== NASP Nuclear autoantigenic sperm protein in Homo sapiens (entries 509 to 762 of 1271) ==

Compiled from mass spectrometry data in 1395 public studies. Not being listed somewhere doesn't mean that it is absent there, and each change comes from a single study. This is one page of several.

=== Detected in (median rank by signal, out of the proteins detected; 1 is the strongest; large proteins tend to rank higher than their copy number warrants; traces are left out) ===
myoblasts	#510 of 2000 (1 study)
Huh1 cells	#870 of 5900 (2 studies, 310 to 1400)
HMy2.C1R cells	#1000 of 7700 (1 study)
dermal lymphatic endothelial cells	#780 of 4600 (1 study)
gastric tumor tissue immune cells	#470 of 1600 (1 study)
SK-OV-3 cells	#680 of 3400 (6 studies, 100 to 1200)
OE19 cells	#660 of 3200 (1 study)
hepatocyte-like cells	#670 of 3300 (1 study)
epithelial cells	#630 of 2900 (1 study)
AsPC-1 cells	#740 of 4000 (3 studies, 640 to 990)
Huh7 cells (Homo sapiens with Poliovirus)	#500 of 1800 (1 study)
conventional CD4+ T cells	#640 of 3000 (1 study)
ES-2 cells	#830 of 4800 (1 study)
prostate cancer organoids	#1000 of 7100 (1 study)
endometrium	#750 of 4000 (1 study)
breast tumor	#720 of 3700 (8 studies, middle half 570 to 1200)
H1944 cells	#620 of 2700 (1 study)
naive T cells	#900 of 5400 (1 study)
glioblastoma cells	#870 of 5000 (6 studies, 250 to 1600)
C3A cells	#720 of 3400 (1 study)
epidermis	#610 of 2400 (2 studies, 470 to 750)
OVSAHO cells	#870 of 5000 (1 study)
patient-derived tumoroids	#1000 of 6600 (1 study)
myotubes	#730 of 3500 (2 studies, 460 to 1000)
pericytes	#1000 of 6500 (1 study)
tumor interstitial fluid	#460 of 1400 (2 studies, 180 to 750)
colorectal adenoma	#900 of 5200 (2 studies, 860 to 940)
ascending colon	#600 of 2300 (1 study)
skeletal muscle organoids	#380 of 920 (1 study)
aortic smooth muscle cells	#910 of 5300 (1 study)
coronary artery endothelial cells	#870 of 4700 (3 studies, 510 to 970)
iPSC-derived skeletal muscle cells	#430 of 1200 (1 study)
cortical neurons	#590 of 2200 (1 study)
CaOV3 cells	#900 of 5000 (1 study)
trophectoderm-like cells	#1200 of 8600 (1 study)
Panc 10.05 cells	#950 of 5500 (1 study)
MCF10A cells	#760 of 3400 (11 studies, middle half 530 to 960)
peripheral blood mononuclear cells	#1000 of 5900 (5 studies, 600 to 1500)
colon goblet cells	#1100 of 6800 (1 study)
T47D cells	#860 of 4300 (8 studies, middle half 740 to 960)
SK-N-BE(2)-C cells	#910 of 4700 (1 study)
esophageal epithelium	#660 of 2500 (1 study)
CD3+ T cells	#740 of 3100 (1 study)
umbilical vein endothelial cells	#860 of 4100 (6 studies, 560 to 1700)
RERF-LC-KJ cells	#770 of 3300 (1 study)
MEG-01 cells	#1200 of 7300 (2 studies, 340 to 2000)
UPMM2 cells	#740 of 3000 (1 study)
keratinocytes	#870 of 4100 (6 studies, 690 to 1300)
lung endothelial cells	#1300 of 8500 (1 study)
monocytes	#740 of 2900 (4 studies, 440 to 1200)
oral squamous cell carcinoma tissue	#570 of 1700 (1 study)
breast cell lines	#670 of 2300 (1 study)
dental pulp stem cells	#920 of 4400 (1 study)
HSC-6 cells	#800 of 3200 (1 study)
tonsil	#840 of 3600 (2 studies, 290 to 1400)
fibroblasts	#1100 of 5700 (6 studies, 180 to 1900)
SaOS-2 cells	#1000 of 5400 (2 studies, 220 to 1900)
CD8+ T cells	#690 of 2400 (4 studies, 480 to 1000)
KGN cells	#920 of 4100 (3 studies, 650 to 2000)
lung tumor	#1000 of 4700 (5 studies, 630 to 1300)
NCI-H838 cells	#810 of 3100 (1 study)
induced hepatocytes	#1100 of 5900 (1 study)
HFF-1 cells	#1000 of 4700 (4 studies, 710 to 1800)
kidney endothelial cells	#1400 of 8500 (1 study)
SiHa cells	#560 of 1400 (1 study)
colon	#1000 of 4300 (8 studies, middle half 920 to 1100)
cardiac endothelial cells	#1400 of 8400 (1 study)
MDA-MB-415 cells	#990 of 4000 (1 study)
neural retina	#450 of 810 (1 study)
liver endothelial cells	#1500 of 8400 (1 study)
metastatic pancreatic ductal adenocarcinoma tumor	#1300 of 7000 (1 study)
skin fibroblasts	#1000 of 4100 (7 studies, 610 to 2300)
OV231 cells	#1400 of 7200 (1 study)
prostate	#1100 of 4700 (2 studies)
LGG275 astrocytoma cells	#1200 of 5300 (1 study)
differentiated neurons	#920 of 3200 (1 study)
bone marrow mesenchymal stem cells	#1200 of 5500 (2 studies, 890 to 1500)
SNU-387 cells	#1300 of 6300 (2 studies, 1000 to 1600)
placenta	#660 of 1600 (3 studies, 210 to 1300)
SK-MEL-147 cells	#1500 of 8000 (1 study)
jejunal enteroids	#1400 of 6700 (1 study)
cardiac microtissue	#980 of 3300 (1 study)
cholangiocytes	#1500 of 7500 (1 study)
gingival fibroblasts (Homo sapiens with Human alphaherpesvirus 1)	#1200 of 5200 (1 study)
ovarian carcinoma	#1100 of 4400 (1 study)
HCC38 cells	#540 of 960 (1 study)
NCM460 cells	#640 of 1300 (1 study)
triple-negative breast cancer cells	#830 of 2300 (1 study)
CD4+ CAR-T cells	#1200 of 5100 (1 study)
cancer-associated fibroblasts	#1400 of 6700 (2 studies, 1300 to 1600)
colorectal tumor	#1100 of 4000 (5 studies, 890 to 1300)
HFF-1 cells (Homo sapiens with Monkeypox virus)	#970 of 3000 (1 study)
iPSC-derived midbrain dopaminergic neurons	#1500 of 6800 (2 studies, 1400 to 1600)
astrocytes	#1100 of 4000 (3 studies, 170 to 1100)
exocrine pancreas	#1400 of 5800 (2 studies, 1100 to 1600)
BT12 cells	#870 of 2400 (1 study)
pancreatic tumor	#1600 of 7600 (3 studies, 1500 to 1700)
KM12L4a cells	#1400 of 5600 (1 study)
trophectoderm stem cells	#1000 of 3000 (1 study)
RD cells (Homo sapiens with Enterovirus A71)	#940 of 2600 (1 study)
CuFi-5 cells	#1100 of 3700 (1 study)
embryo	#640 of 1200 (1 study)
skull bone marrow	#1200 of 4300 (1 study)
proximal tubular epithelial cells	#1500 of 6400 (1 study)
limbal epithelial stem cells	#1200 of 4100 (1 study)
foreskin fibroblasts	#1000 of 3000 (3 studies, 820 to 1600)
skull	#1200 of 4200 (2 studies, 1000 to 1400)
glioblastoma primary cells	#1100 of 3200 (1 study)
CHP-212 cells	#840 of 1900 (1 study)
rectal cancer	#1200 of 4000 (1 study)
HFFF2 cells	#1600 of 6700 (1 study)
synovial fibroblasts	#1200 of 4100 (2 studies, 200 to 2300)
1411H cells	#890 of 2100 (1 study)
NCH82 cells	#1000 of 2600 (1 study)
exocrine pancreas parenchyma	#980 of 2500 (1 study)
blood outgrowth endothelial cells	#1800 of 8300 (1 study)
neutrophils	#1100 of 2900 (3 studies, 190 to 2700)
dermal fibroblasts	#1400 of 5000 (9 studies, middle half 1100 to 1900)
N/TERT-1 keratinocytes	#1600 of 6900 (1 study)
internal thoracic artery endothelial cells	#1100 of 3000 (1 study)
esophagus	#1400 of 4600 (4 studies, 980 to 1600)
articular chondrocytes	#1700 of 7200 (1 study)
3D intestinal model	#660 of 1100 (1 study)
epidermis of skin equivalent	#1200 of 3700 (1 study)
bone marrow mesenchymal progenitor cells	#1200 of 3500 (1 study)
maternal-fetal contact region	#710 of 1200 (1 study)
iPSC-derived dopaminergic neurons	#1900 of 8800 (1 study)
gingival epithelial cells	#690 of 1100 (1 study)
metastatic tumor	#940 of 2100 (1 study)
iPSC-derived astrocytes	#1700 of 6800 (4 studies, 1300 to 2600)
RT-112 cells	#1000 of 2600 (2 studies, 880 to 1200)
colon submucosa/wall	#1100 of 3000 (1 study)
osteoblasts	#1800 of 7100 (1 study)
breast	#1600 of 5900 (3 studies, 780 to 2500)
iPSC-derived macrophages	#1800 of 7200 (2 studies, 1700 to 1900)
prostate tumor xenograft	#810 of 1500 (1 study)
HFFF-TERT fibroblasts (Homo sapiens with human cytomegalovirus)	#1600 of 5800 (1 study)
monocytes (Homo sapiens with Zika virus)	#1100 of 2800 (1 study)
BLM cells	#1800 of 7700 (1 study)
olfactory neuroepithelial cells	#1100 of 2900 (1 study)
kidney tubules	#1500 of 5000 (1 study)
gastric tumor tissue	#820 of 1500 (1 study)
glioblastoma tumor	#1200 of 3100 (1 study)
proximal colon	#840 of 1600 (1 study)
HCC1937 cells	#1400 of 4100 (1 study)
distal colon	#850 of 1600 (1 study)
cartilage chondrocytes	#1200 of 3100 (1 study)
liver metastasis	#1800 of 7000 (1 study)
QH cells	#1300 of 3500 (1 study)
primary hepatocytes	#1600 of 5400 (2 studies, 1400 to 1800)
pancreatic islets	#1500 of 4700 (3 studies, 1200 to 2300)
HBLAK cells	#1100 of 2400 (1 study)
colon mucosa	#1300 of 3700 (4 studies, 740 to 1500)
ileum	#1300 of 3500 (1 study)
adipose tissue mast cells	#1200 of 3000 (1 study)
air-liquid interface bronchial epithelial cultures (Homo sapiens with Rhinovirus C)	#970 of 1900 (1 study)
glomeruli	#1300 of 3400 (2 studies, 510 to 2100)
valve interstitial cells	#1900 of 7600 (1 study)
soleus muscle	#1700 of 5800 (1 study)
meibomian gland carcinoma cells	#1400 of 3800 (1 study)
melanoma tumor	#1200 of 2700 (1 study)
hTERT-BJ-5ta fibroblasts	#1100 of 2300 (1 study)
lung	#1300 of 3400 (9 studies, middle half 1100 to 1500)
pancreatic β-like cell spheroids	#1100 of 2400 (1 study)
intestine	#1100 of 2200 (1 study)
lymph node perfusate	#890 of 1500 (1 study)
skin mast cells	#1300 of 2900 (1 study)
iPSC-derived microglia	#1900 of 6700 (2 studies, 630 to 3300)
UPMD2 cells	#1300 of 3200 (1 study)
bronchoalveolar lavage fluid	#1100 of 2000 (1 study)
CD8+ T cell clones	#1300 of 2800 (1 study)
PEO1 cells	#1900 of 6300 (1 study)
SW1710 cells	#1200 of 2500 (1 study)
BPH1 cells	#980 of 1600 (1 study)
kidney	#1700 of 4500 (3 studies, 860 to 2500)
oral squamous cell carcinoma	#1700 of 4600 (1 study)
pancreatic tumor epithelium	#1400 of 3200 (1 study)
pancreas	#2000 of 6200 (3 studies, 1500 to 3400)
honeycomb cyst airway	#1500 of 3500 (1 study)
nasal epithelium ALI culture	#1700 of 4300 (1 study)
PC-3 and PC-3M cells	#1300 of 2600 (1 study)
organotypic epidermis	#2100 of 6700 (1 study)
placenta barrier model	#2200 of 7000 (1 study)
nasal epithelium ALI culture (Homo sapiens with Severe acute respiratory syndrome coronavirus 2)	#1700 of 4300 (1 study)
urinary bladder	#1800 of 4600 (1 study)
monocyte-derived macrophages	#2000 of 5700 (7 studies, 890 to 2300)
alveolar type 2 epithelial cells	#1300 of 2600 (1 study)
ReN-derived astrocytes	#1300 of 2300 (1 study)
high-grade glioma	#1600 of 3500 (2 studies, 860 to 2300)
bronchial epithelial cells	#1600 of 3700 (3 studies, 670 to 2100)
thyroid gland	#1700 of 4100 (2 studies)
skin organoid epidermis	#2300 of 7100 (1 study)
right atrium	#2000 of 5200 (2 studies, 1800 to 2200)
anus	#1400 of 2600 (1 study)
monocyte-derived dendritic cells	#1300 of 2100 (1 study)
small airway	#1400 of 2600 (1 study)
HEK293A cells	#1900 of 4400 (1 study)
imBMEP-A cells	#1700 of 3500 (1 study)
sperm	#2300 of 6300 (2 studies, 1400 to 3100)
HepaRG cells	#1300 of 2200 (1 study)
skin	#1800 of 3700 (7 studies, 790 to 2800)
liver	#2000 of 4800 (16 studies, middle half 1500 to 2200)
bronchial epithelial cells (Homo sapiens with Severe acute respiratory syndrome coronavirus 2)	#2100 of 5400 (1 study)
prefrontal cortex	#2700 of 8500 (1 study)
cytotrophoblast progenitor cells	#1600 of 2900 (1 study)
lung microvascular endothelial cells	#2000 of 4600 (1 study)
granulosa cells	#1900 of 4000 (4 studies, 1300 to 2200)
microglia	#2500 of 7200 (1 study)
left atrium	#2200 of 5300 (1 study)
olfactory mucosa	#1700 of 3300 (1 study)
hepatic stellate cells	#2400 of 6400 (1 study)
intracellular in epithelial cells (Pseudomonas aeruginosa with Homo sapiens)	#2000 of 4200 (1 study)
carotid artery	#1400 of 2200 (1 study)
uterine fluid	#1500 of 2400 (1 study)
kidney tubulointerstitium	#2500 of 6800 (1 study)
left ventricle	#2300 of 5600 (4 studies, 1900 to 4700)
heart left ventricle	#2600 of 6800 (2 studies, 1800 to 3300)
paraganglioma	#1800 of 3500 (1 study)
BJ fibroblasts	#1600 of 2500 (1 study)
hepatocytes	#2000 of 4100 (7 studies, 1600 to 2700)
adipose-derived stem cells	#1800 of 3100 (1 study)
cardiac fibroblasts	#2000 of 3900 (1 study)
cultured adipocytes	#2500 of 6000 (1 study)
iPSC-derived endothelial cells	#2700 of 6700 (1 study)
bronchial epithelial cells (Homo sapiens with Severe acute respiratory syndrome-related coronavirus)	#2400 of 5400 (1 study)
pancreatic stroma	#2400 of 5300 (1 study)
carotid atherosclerotic plaque	#2200 of 4400 (1 study)
skeletal muscle fibers	#1600 of 2400 (1 study)
bone marrow mesenchymal stromal cells	#2300 of 4800 (2 studies, 2200 to 2400)
placental villi (Homo sapiens with Zika virus)	#1900 of 3200 (1 study)
visceral adipose tissue	#1700 of 2500 (1 study)
hepatocyte spheroids	#1900 of 3100 (1 study)
liver spheroids	#2600 of 5900 (1 study)
epithelium overlying fibroblastic foci	#1700 of 2500 (1 study)
brain	#2500 of 5100 (1 study)
fibroblastic foci	#1800 of 2700 (1 study)
jejunal mucosa	#2800 of 6400 (1 study)
thoracic aorta	#2900 of 6800 (1 study)
amniotic fluid cells	#1900 of 2700 (1 study)
placental villi	#2000 of 3200 (1 study)
cerebral cortex	#2700 of 5600 (3 studies, 2200 to 3700)
low-grade serous ovarian cancer cells	#2100 of 3400 (1 study)
coronary artery smooth muscle cells	#2200 of 3600 (2 studies, 2100 to 2400)
IMR-90 cells	#3300 of 7500 (1 study)
brown adipocytes	#2100 of 3100 (1 study)
mature monocyte-derived dendritic cells (Homo sapiens with human herpesvirus 2)	#2400 of 3800 (1 study)
intestinal organoid monolayers (Homo sapiens with microbial community)	#3100 of 6300 (1 study)
white matter	#3300 of 6900 (1 study)
aortic valve	#2500 of 3800 (1 study)
blood neutrophils	#2700 of 4300 (5 studies, 2100 to 3500)
myocardium	#3200 of 6000 (1 study)
monocyte-derived mature dendritic cells (Homo sapiens with Human alphaherpesvirus 2)	#2600 of 3900 (1 study)
HFF cells infected with parasites (Toxoplasma gondii with Homo sapiens)	#2600 of 4000 (1 study)
cerebellum	#2600 of 3800 (3 studies, 2200 to 2700)